# metl-13, Methyltransferase domain-containing protein in Caenorhabditis elegans

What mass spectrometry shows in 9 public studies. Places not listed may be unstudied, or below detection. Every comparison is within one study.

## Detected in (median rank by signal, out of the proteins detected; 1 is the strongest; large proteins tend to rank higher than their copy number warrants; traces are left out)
- embryo | rank 640 of 1900 (1 study)
- whole animal | rank 1500 of 4700 (2 studies, 1100 to 1900)
- whole organism | rank 1600 of 5100 (3 studies, 1300 to 2100)
- whole body | rank 1400 of 3500 (2 studies, 960 to 1800)

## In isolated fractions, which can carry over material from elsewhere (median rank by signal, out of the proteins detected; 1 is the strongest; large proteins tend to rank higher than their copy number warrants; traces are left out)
- whole animal, insoluble fraction | rank 860 of 3900 (1 study)